**GSTT2B Glutathione S-transferase theta-2B in Homo sapiens**

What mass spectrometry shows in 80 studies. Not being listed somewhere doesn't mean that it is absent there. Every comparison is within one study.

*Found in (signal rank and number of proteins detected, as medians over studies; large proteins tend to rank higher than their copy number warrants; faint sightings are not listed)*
articular chondrocytes | rank 230 of 7200 (1 study)
mammary xenograft tumor (Homo sapiens with Mus musculus) | rank 450 of 8100 (1 study)
myotubes | rank 730 of 4800 (1 study)
BE(2)-C cells | rank 1100 of 7400 (1 study)
white matter | rank 860 of 3600 (3 studies, 680 to 3800)
sperm | rank 1400 of 6300 (2 studies)
melanoma cells | rank 1600 of 7400 (1 study)
frontal cortex | rank 1200 of 3500 (2 studies, 990 to 1300)
occipital cortex | rank 1200 of 3800 (1 study)
LGG275 astrocytoma cells | rank 1500 of 5300 (1 study)
aortic smooth muscle cells | rank 1500 of 5300 (1 study)
prefrontal cortex | rank 860 of 1600 (1 study)
middle temporal gyrus | rank 1200 of 3200 (1 study)
sensorimotor cortex | rank 1200 of 3200 (1 study)
right atrium | rank 1600 of 5300 (1 study)
left atrium | rank 1600 of 5300 (1 study)
mitral valve | rank 1300 of 3000 (1 study)
temporal lobe | rank 1500 of 3800 (1 study)
parietal cortex | rank 1500 of 3700 (1 study)
IMR-90 cells | rank 2400 of 8500 (1 study)
hTERT RPE-1 cells | rank 2500 of 7800 (2 studies, 2400 to 2500)
seminal vesicle | rank 1200 of 1800 (1 study)
MEG-01 cells | rank 2500 of 7400 (1 study)
high-grade glioma | rank 1900 of 4600 (1 study)
heart | rank 1300 of 2000 (1 study)
premotor cortex | rank 1800 of 3700 (1 study)
medulla oblongata | rank 1600 of 2900 (1 study)
LUHMES cells | rank 2000 of 4700 (2 studies, 1800 to 2300)
coronary artery endothelial cells | rank 2100 of 4800 (1 study)
brain | rank 2100 of 4500 (2 studies, 2000 to 2100)
MDA-MB-231 cells | rank 2500 of 6100 (4 studies, 2200 to 3900)
MCF10A cells | rank 2600 of 6500 (2 studies, 1700 to 3500)
tumor pericytes | rank 2400 of 5600 (1 study)
RPE1 cells | rank 1800 of 3000 (1 study)
SNU-C5 cells (Homo sapiens with Escherichia coli) | rank 3200 of 9100 (1 study)
BeWo b30 cells | rank 2000 of 3300 (1 study)
MAST109 cells | rank 3300 of 8700 (1 study)
SNU-C5 cells | rank 3200 of 8000 (1 study)
olfactory neuroepithelial cells | rank 1900 of 2900 (1 study)
HCT116 cells | rank 3100 of 7400 (5 studies, 1900 to 6300)
VCaP cells | rank 3100 of 7100 (1 study)
hippocampus | rank 2500 of 4700 (2 studies, 2100 to 2900)
Caco-2 cells | rank 2800 of 5700 (2 studies, 2600 to 3000)
adrenal gland | rank 2800 of 5600 (2 studies, 1700 to 3900)
differentiated neural progenitor cells | rank 2900 of 5900 (1 study)
Caco-2 cells (Homo sapiens with Severe acute respiratory syndrome coronavirus 2) | rank 2600 of 4500 (1 study)
skin | rank 2500 of 4100 (2 studies, 2200 to 2800)
dermal microvascular endothelial cells | rank 3200 of 6700 (2 studies, 3000 to 3500)
SH-SY5Y cells | rank 3800 of 9000 (4 studies, 1800 to 5500)
pancreatic cancer cells | rank 2600 of 4000 (1 study)
cardiac fibroblasts | rank 2600 of 3900 (1 study)
HEK293 cells | rank 4500 of 11000 (1 study)
cerebellum | rank 2700 of 3900 (1 study)
perirhinal cortex | rank 3100 of 4900 (1 study)
bone marrow mesenchymal stem cells | rank 2800 of 4000 (1 study)
Ewing sarcoma xenograft tumors (Homo sapiens with Mus musculus) | rank 3300 of 5600 (1 study)
CA1 region of hippocampus | rank 3200 of 5300 (1 study)
exocrine pancreas | rank 3600 of 6700 (1 study)
kidney cortex | rank 3500 of 6200 (1 study)
kidney tubular epithelial cells | rank 4400 of 9200 (1 study)
mesangial cells | rank 3800 of 6800 (1 study)
HT-29 cells | rank 4000 of 7500 (1 study)
interventricular septum | rank 3400 of 5400 (1 study)
KCNR cells | rank 4500 of 8700 (1 study)
LM2 cells | rank 4400 of 7400 (1 study)
luminal progenitor cells | rank 3900 of 5800 (1 study)
lung | rank 4900 of 8800 (1 study)
HCCLM3 cells | rank 4000 of 5800 (1 study)
SNU-423 cells | rank 4200 of 6600 (1 study)
MCF7 and T47D cells | rank 4500 of 7400 (1 study)
pericytes | rank 4300 of 6500 (1 study)
pancreatic islets | rank 4500 of 6900 (1 study)
K029A cells | rank 4600 of 6600 (1 study)
head and neck squamous cell carcinoma tumor | rank 5500 of 9200 (1 study)
MDA-MB-468 cells | rank 7500 of 11000 (1 study)

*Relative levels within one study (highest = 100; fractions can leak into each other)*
SK-N-AS cells 100, CAL-33 cells 22

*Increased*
human HEK293 cells | COX6B1 knockout vs wild type | 1.8-fold (n=3)
human HEK293 cells | AOX expression in COX6B1 knockout vs COX6B1 knockout | 1.6-fold (n=3)
human HT29 colorectal cancer cells | PHD2 and GSTP1 double knockout vs control | 1.9-fold (n=3)
human MDA-MB-231 breast cancer cells | palbociclib (7 days) vs DMSO, in serum-containing medium | 2.7-fold (n=2)
human MDA-MB-231 breast cancer cells | palbociclib (7 days) vs DMSO, serum-free medium for the last 24 h | 2.9-fold (n=3)
serum-free culture medium of human MDA-MB-231 breast cancer cells | palbociclib (7 days) vs DMSO | 1.3-fold (n=3)
human ReNcell neural stem cells differentiated into neurons | day 3 vs day 0 of neuronal induction, 2D culture | 1.6-fold (n=2)
human ReNcell neural stem cells differentiated into neurons | day 8 vs day 0 of neuronal induction, 2D culture | 2.4-fold (n=2)
human ReNcell neural stem cells differentiated into neurons | day 18 vs day 0 of neuronal induction, 2D culture | 2.8-fold (n=2)
human ReNcell neural stem cells differentiated into neurons | day 3 vs day 0 of neuronal induction, 3D culture | 1.4-fold (n=2)
human ReNcell neural stem cells differentiated into neurons | day 8 vs day 0 of neuronal induction, 3D culture | 1.4-fold (n=2)

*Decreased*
human K029A melanoma cells | chronic BRAF-inhibitor resistant vs parental, both DMSO-treated | 5-fold (n=3)

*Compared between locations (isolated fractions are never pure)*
sorted cells of the IDH1-mutant astrocytoma-derived line LGG275 after growth factor withdrawal | CD44-negative GLAST-negative oligodendrocyte-like cells vs CD44-positive GLAST-positive astrocyte-like cells | 1.6-fold lower (n=3)